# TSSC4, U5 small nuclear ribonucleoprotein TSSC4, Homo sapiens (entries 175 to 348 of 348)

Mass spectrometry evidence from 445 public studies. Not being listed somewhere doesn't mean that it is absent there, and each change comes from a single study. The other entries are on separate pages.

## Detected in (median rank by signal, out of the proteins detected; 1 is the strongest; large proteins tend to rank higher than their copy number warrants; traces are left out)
- Ewing sarcoma cells [rank 3900 of 7300 (1 study)]
- colorectal tumor [rank 4600 of 10000 (1 study)]
- Caco-2 cells [rank 3800 of 6800 (3 studies, 2900 to 4000)]
- Huh7 cells [rank 4000 of 7600 (7 studies, 2500 to 5100)]
- mobilized peripheral blood CD34+ cells [rank 4200 of 8300 (1 study)]
- liver sinusoidal endothelial cells [rank 3800 of 6800 (1 study)]
- PEO1 cells [rank 3700 of 6300 (1 study)]
- glioblastoma cells [rank 4300 of 8700 (2 studies, 3800 to 4800)]
- H9 embryonic stem cells [rank 3100 of 4600 (1 study)]
- KM12 cells [rank 3800 of 6700 (1 study)]
- induced pluripotent stem cells [rank 4100 of 7800 (9 studies, middle half 3600 to 4600)]
- MV4-11 cells [rank 4000 of 7400 (3 studies, 2000 to 4300)]
- A549 cells (Homo sapiens with Influenza A virus) [rank 4400 of 8800 (2 studies, 4100 to 4700)]
- astrocytes (Homo sapiens with Human immunodeficiency virus 1 with Severe acute respiratory syndrome coronavirus 2) [rank 3500 of 5600 (1 study)]
- memory T cells [rank 3500 of 5500 (1 study)]
- esophagus [rank 3600 of 5900 (2 studies, 3400 to 3800)]
- astrocytes (Homo sapiens with Severe acute respiratory syndrome coronavirus 2) [rank 3500 of 5600 (1 study)]
- MOLT-4 cells [rank 3300 of 5000 (1 study)]
- LNCaP cells [rank 3800 of 6600 (3 studies, 3300 to 4500)]
- cardiac organoids [rank 3800 of 6600 (1 study)]
- U2OS cells [rank 4300 of 8100 (4 studies, 1900 to 4500)]
- choroid plexus organoids [rank 3800 of 6300 (1 study)]
- NCI-H2030 cells [rank 4300 of 7900 (1 study)]
- pancreatic neuroendocrine neoplasm [rank 4000 of 7000 (1 study)]
- Flp-In T-REx 293 cells [rank 4400 of 8300 (1 study)]
- LGG275 astrocytoma cells [rank 3500 of 5300 (1 study)]
- CD34+ hematopoietic stem/progenitor cells [rank 4000 of 7000 (1 study)]
- T cells [rank 3500 of 5100 (1 study)]
- kidney tubules [rank 3400 of 5000 (1 study)]
- astrocytes [rank 3600 of 5600 (1 study)]
- patient-derived tumoroids [rank 4000 of 6600 (1 study)]
- RPE1 cells [rank 3500 of 5100 (2 studies, 3100 to 3900)]
- SW1463 cells [rank 4500 of 8600 (1 study)]
- exocrine pancreas [rank 4000 of 6700 (1 study)]
- cancer-associated fibroblasts [rank 4000 of 6700 (2 studies, 3700 to 4300)]
- low-grade serous ovarian carcinoma cell lines [rank 3600 of 5500 (1 study)]
- iPSC-derived myoblasts [rank 3700 of 5700 (1 study)]
- 1BR3-hTERT cells [rank 4300 of 7400 (1 study)]
- BE(2)-C cells [rank 4300 of 7400 (1 study)]
- monocyte-derived macrophages [rank 3800 of 5800 (3 studies, 3000 to 4100)]
- SW1990 cells [rank 4200 of 7000 (1 study)]
- bone marrow plasma cells [rank 3800 of 5900 (1 study)]
- microglia [rank 4200 of 7200 (1 study)]
- H441 cells [rank 4400 of 7700 (2 studies, 3800 to 4900)]
- MEG-01 cells [rank 4300 of 7300 (2 studies, 4100 to 4400)]
- lentoid bodies [rank 4700 of 8700 (1 study)]
- iPSC-derived midbrain progenitor cells [rank 4100 of 6700 (1 study)]
- MDA-MB-468 cells [rank 5200 of 11000 (1 study)]
- medulloblastoma tumor [rank 4600 of 8300 (1 study)]
- AML cells [rank 3900 of 6000 (1 study)]
- DAOY cells [rank 4200 of 7000 (1 study)]
- jejunal enteroids [rank 4100 of 6700 (1 study)]
- BT-474 cells [rank 4500 of 8000 (2 studies, 4100 to 4900)]
- OV231 cells [rank 4300 of 7200 (1 study)]
- Ishikawa cells [rank 4200 of 6800 (1 study)]
- Merkel cell carcinoma xenograft tumor (Homo sapiens with Mus musculus) [rank 5300 of 11000 (1 study)]
- fibroblasts (Homo sapiens with human cytomegalovirus) [rank 4200 of 6600 (1 study)]
- RS4;11 cells [rank 3900 of 5800 (1 study)]
- Huh7 cells (Homo sapiens with SARS coronavirus) [rank 4200 of 6500 (1 study)]
- renal proximal tubular epithelial cells (Homo sapiens with BK polyomavirus) [rank 4100 of 6400 (1 study)]
- RCC4 cells [rank 4100 of 6300 (1 study)]
- medulloblastoma [rank 4500 of 7700 (2 studies, 4500 to 4600)]
- LPS141 cells [rank 4200 of 6600 (1 study)]
- head and neck squamous cell carcinoma tumor [rank 5000 of 9200 (1 study)]
- SU.86.86 cells [rank 4700 of 7900 (1 study)]
- induced hepatocytes [rank 4000 of 5900 (1 study)]
- SNU-C5 cells (Homo sapiens with Escherichia coli) [rank 5000 of 9100 (1 study)]
- renal proximal tubular epithelial cells [rank 4200 of 6400 (1 study)]
- WM239A cells [rank 4500 of 7200 (1 study)]
- SNU-C5 cells [rank 4800 of 8000 (1 study)]
- A549 cells (Homo sapiens with Simian adenovirus Y25 with Severe acute respiratory syndrome coronavirus 2) [rank 4300 of 6400 (1 study)]
- MM6 cells [rank 4100 of 5900 (1 study)]
- metastatic pancreatic ductal adenocarcinoma tumor [rank 4500 of 7000 (1 study)]
- iPSC-derived astrocytes [rank 4500 of 6900 (2 studies, 4300 to 4600)]
- fibroblasts (Homo sapiens with Human betaherpesvirus 5) [rank 4500 of 6900 (1 study)]
- cholangiocytes [rank 4700 of 7500 (1 study)]
- THP-1 macrophages (Homo sapiens with Vaccinia virus) [rank 4600 of 7200 (1 study)]
- N/TERT-1 keratinocytes [rank 4500 of 6900 (1 study)]
- RC-K8 cells [rank 4900 of 7800 (1 study)]
- 293T cells [rank 4800 of 7600 (1 study)]
- hepatic stellate cells [rank 4400 of 6400 (1 study)]
- HMy2.C1R cells [rank 4900 of 7700 (1 study)]
- gastric cancer cell lines [rank 4800 of 7500 (1 study)]
- HFFF-TERT fibroblasts (Homo sapiens with Human betaherpesvirus 5) [rank 4900 of 7800 (1 study)]
- jejunal mucosa [rank 4400 of 6400 (1 study)]
- A-498 cells [rank 4800 of 7400 (1 study)]
- SaOS-2 cells [rank 4600 of 7000 (1 study)]
- 293T cells (Homo sapiens with Severe acute respiratory syndrome coronavirus 2) [rank 4800 of 7600 (1 study)]
- Huh7 cells (Homo sapiens with MERS coronavirus) [rank 4600 of 6900 (1 study)]
- SEM cells [rank 5100 of 8100 (1 study)]
- embryoid bodies [rank 4800 of 7200 (1 study)]
- lung [rank 5600 of 9800 (2 studies, 5200 to 5900)]
- HFFF2 cells (Homo sapiens with Human betaherpesvirus 5) [rank 4700 of 6800 (1 study)]
- TIG-3 cells [rank 4700 of 6700 (1 study)]
- HFFF2 cells [rank 4700 of 6700 (1 study)]
- NCI-H929 cells [rank 5300 of 8500 (1 study)]
- liver metastasis [rank 4800 of 7000 (1 study)]
- cultured cancer cells [rank 5300 of 8300 (1 study)]
- prostate cancer organoids [rank 4900 of 7100 (1 study)]
- foreskin fibroblasts [rank 5500 of 8800 (1 study)]
- Huh7 cells (Homo sapiens with Severe acute respiratory syndrome coronavirus 2) [rank 5100 of 7600 (1 study)]
- ARPE-19 cells [rank 5400 of 8300 (1 study)]
- trophectoderm-like cells [rank 5600 of 8600 (1 study)]
- fibroblasts (Homo sapiens with Murine respirovirus) [rank 5100 of 7300 (1 study)]
- KYSE-270 cells [rank 5600 of 8300 (1 study)]
- embryonic stem cells [rank 5800 of 8900 (3 studies, 4700 to 5900)]
- NCI-H660 cells [rank 6100 of 9500 (1 study)]
- kidney tubular epithelial cells [rank 6000 of 9200 (1 study)]
- COR-L24 cells [rank 5900 of 8500 (1 study)]

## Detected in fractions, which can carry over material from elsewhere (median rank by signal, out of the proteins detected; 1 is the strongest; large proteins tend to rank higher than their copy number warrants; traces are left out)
- IMR-90 cells, soluble fraction [rank 940 of 7100 (1 study)]
- IMR-90 cells, insoluble fraction [rank 970 of 7300 (1 study)]
- Huh7 cells, cytoplasm [rank 900 of 5700 (1 study)]
- HEK293F cells, nucleus [rank 1200 of 5100 (1 study)]

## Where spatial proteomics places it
- nucleus [NCI-H1568 cells, NCI-H727 cells, SGBS preadipocytes]
- cytosol [HEK293 cells, SGBS adipocytes]

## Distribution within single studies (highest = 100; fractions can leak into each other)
- Hep3B cells 100, HLE cells 86, PH5CH hepatocytes 85, SNU-387 cells 83, down to PLC/PRF/5 cells 29
- BLM cells 100, SK-MEL-147 cells 97, NCI-H1975 cells 92, Jurkat cells 88, down to A431 cells 45
- PH5CM-LTb1 cells 100, PH5CH-LTm cells 98, Hep3B cells 79, HLE cells 68, down to PLC/PRF/5 cells 23
- fractions of neural stem cells: cytosol 100, whole 91, nucleus 47

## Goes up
- vemurafenib (24 h) vs untreated [human A375 melanoma cells]: 1.6-fold (n=3)
- ancestral SARS-CoV-2 (7 days) vs UV-inactivated ancestral virus [human Calu-3 lung adenocarcinoma cells]: 1.4-fold (n=3)
- ancestral SARS-CoV-2 (7 days) vs not infected [human Calu-3 lung adenocarcinoma cells]: 1.3-fold (n=3)
- ATP5PD knockout vs wild type [human HEK293T cells]: 2.1-fold (n=3)
- day 7 vs day 0 of differentiation [human imBMEP-A immortalized bone marrow erythroid progenitor cells]: 1.8-fold (n=8)
- apical-out suspension culture vs Matrigel culture, both in differentiation medium for 6 days [human jejunal enteroids derived from adult stem cells]: 3.3-fold (n=4)
- lymphocyte-rich hepatocellular carcinoma vs adjacent normal tissue [formalin-fixed paraffin-embedded liver tissue from patients with hepatocellular carcinoma]: quantified only in lymphocyte-rich HCC (n=13)
- CAF-induced MDSC vs immature dendritic cells [monocyte-derived myeloid cells from healthy human blood donors]: quantified only in CAF-induced MDSC (n=3)
- IFN-γ (48 h) vs no IFN-γ, both with negative control siRNA [human NCI-H1944 lung adenocarcinoma cells]: 1.4-fold (n=3)
- 5 uM brequinar (7 days) vs DMSO [human PaTu-8902 pancreatic cancer cells]: 1.5-fold (n=3)
- 10 µM TBBPS vs DMSO (8 days) [in vitro differentiated human SGBS adipocytes]: 1.6-fold (n=4)
- temozolomide for 6 days vs untreated [human U251 glioblastoma cells under continuous temozolomide treatment]: 1.7-fold (n=5)

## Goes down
- PeS-9 (4 µM, 48 h) vs DMSO vehicle [human 22Rv1 prostate cancer cells]: 1.7-fold (n=3)
- actinomycin D + nutlin-3a vs untreated [human A549 lung carcinoma cells (lysate)]: 1.8-fold (n=3)
- osteogenic induction for 14 days vs growth medium (day 0), mock control cells [human ASC/TERT1 adipose-derived mesenchymal stem cells carrying an empty vector]: 1.7-fold (n=3)
- EBV infection (4 days) vs uninfected [primary B cells isolated from human peripheral blood and cultured]: 1.4-fold (n=3)
- EBV infection (7 days) vs uninfected [primary B cells isolated from human peripheral blood and cultured]: 1.4-fold (n=3)
- EBV infection (14 days) vs uninfected [primary B cells isolated from human peripheral blood and cultured]: 1.5-fold (n=3)
- EBV infection (28 days) vs uninfected [primary B cells isolated from human peripheral blood and cultured]: 1.5-fold (n=3)
- cortical organoids (IDMA medium) vs undifferentiated iPSCs [10-week cortical organoids differentiated from human induced pluripotent stem cells vs human induced pluripotent stem cells (UCLiOO017-A-1 line)]: quantified only in iPSC (n=3)
- MG132 vs DMSO in cysteine-free medium [human HEK293T cells]: 1.5-fold (n=4)
- narciclasine (24 h) vs DMSO [human HMC3 microglial cells]: 1.6-fold (n=3)
- Torin2 (24 h) vs DMSO [human HMC3 microglial cells]: 1.7-fold (n=3)
- Ngn2-induced neurons (18 days) vs hiPSCs [human hiPSC-derived Ngn2-induced neurons vs human hiPSCs]: 2-fold (n=2)
- ATG12 knockout vs wild type [day-12 induced neurons derived from human H9 embryonic stem cells]: 1.6-fold (n=3)
- day 14 of neuronal induction vs undifferentiated iPSCs [human iPSC-derived cells carrying doxycycline-inducible NGN2, cultured feeder-free]: 1.7-fold (n=3)
- day 17 of differentiation vs day 0 iPSCs [human Ff-I01 iPSCs differentiated into hepatocyte-like cells in 2D culture]: 1.7-fold (n=2)
- day 15 of differentiation vs day 0, wild type [human LUHMES cells differentiated towards neurons in culture]: 1.6-fold (n=3)
- palbociclib (7 days) vs DMSO, in serum-containing medium [human MDA-MB-231 breast cancer cells]: 1.8-fold (n=2)
- palbociclib (7 days) vs DMSO, serum-free medium for the last 24 h [human MDA-MB-231 breast cancer cells]: 1.8-fold (n=3)
- Plasmax vs DMEM culture medium [human MDA-MB-231BR breast cancer cells]: quantified only in DMEM (n=3)
- retinoic acid in 10% FBS for 6 days vs undifferentiated [human SH-SY5Y neuroblastoma cells]: 1.8-fold (n=3)
- retinoic acid in 3% FBS for 6 days vs undifferentiated [human SH-SY5Y neuroblastoma cells]: 1.5-fold (n=3)
- hypoxia vs normoxia, both at pH 7.4 [human SW1222 colorectal cancer cells]: 2.8-fold (n=3)
- aging vs control [human WI-38 fibroblast cells]: 2.3-fold

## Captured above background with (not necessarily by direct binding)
- FLAG-SPSB1 pull-down vs empty vector pull-down [anti-FLAG pull-downs from human 293FT cells]: quantified only in SPSB1 bait (n=4)
- RAF1 catalytic domain-TurboID vs GFP-TurboID, both serum starved for 20 h [streptavidin pull-downs of biotinylated proteins from human cells with doxycycline-inducible TurboID fusions]: 2.1-fold (n=3)
- XIST RNA FISH+ labeling vs control [streptavidin pull-downs of biotinylated proteins from fixed human cultured cells]: 2.3-fold (n=3)
- GFP-SNRPD2 pull-down vs GFP alone [anti-GFP pull-downs from human Hs578T breast cancer cells expressing GFP-tagged bait vs anti-GFP pull-downs from human Hs578T breast cancer cells expressing GFP]: quantified only in SNRPD2 (n=4)

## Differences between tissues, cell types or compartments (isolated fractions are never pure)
- nuclear fraction vs cytoplasmic fraction [Homo sapiens HEK293F cells]: 5-fold higher (n=4)
- nucleus vs whole cell input [human neural stem cells]: 1.9-fold lower (n=4)
- nucleus vs cytosol [human neural stem cells]: 2.2-fold lower (n=4)

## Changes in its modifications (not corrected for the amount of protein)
- S132 phosphorylation (Q9Y5U2): hypoxia and glucose deprivation vs normoxia and glucose-replete [human 5637 bladder cancer cells]: quantified only in 5637 normoxia (n=3)
- S132 phosphorylation (Q9Y5U2): vvDD-IL2 vaccinia virus infection vs mock [human PANC-1 pancreatic carcinoma cells]: 1.3-fold lower (n=4)
- S143 phosphorylation (Q9Y5U2): Salmonella infection (30 min) vs uninfected [human HCT116 cells]: 2-fold lower (n=3)
- S143 phosphorylation (Q9Y5U2): MRTX1257 (24 h) vs DMSO [human MIA PaCa-2 pancreatic cancer cells]: 1.7-fold lower (n=4)
- S143 phosphorylation (Q9Y5U2): MRTX1257 (24 h) vs DMSO [human SW837 colorectal cancer cells]: 1.5-fold lower (n=4)
- S143 phosphorylation (Q9Y5U2): MRTX1257 (72 h) vs DMSO [human SW837 colorectal cancer cells]: 1.4-fold lower (n=4)
- S146 phosphorylation (Q9Y5U2): 10% serum (10 min) vs untreated [human HaCaT cells]: 2.3-fold lower (n=4)
- S321 phosphorylation (Q9Y5U2): DYRK1B-SFB overexpression (doxycycline, 36 h) vs DYRK1B control line [human RPE1 epithelial cells]: 2.1-fold higher (n=2)
- S321 phosphorylation (Q9Y5U2): DYRK1A(WT)-SFB overexpression vs parental [human RPE-1 retinal pigment epithelial cells]: 2.1-fold higher (n=4)
- S321 phosphorylation (Q9Y5U2): kinase-dead DYRK1A(K188R)-SFB vs wild-type DYRK1A-SFB overexpression [human RPE-1 retinal pigment epithelial cells]: 2.2-fold lower (n=4)
- S93 phosphorylation (Q9Y5U2): 10% serum (10 min) vs untreated [human cardiac myocytes (HCM) in culture]: 4.5-fold lower (n=4)
- S93 phosphorylation (Q9Y5U2): 10% serum (10 min) vs untreated [human HaCaT cells]: 3.4-fold higher (n=4)
- S93 phosphorylation (Q9Y5U2): 10% serum (10 min) vs untreated [human ML-1 cells]: 4-fold higher (n=4)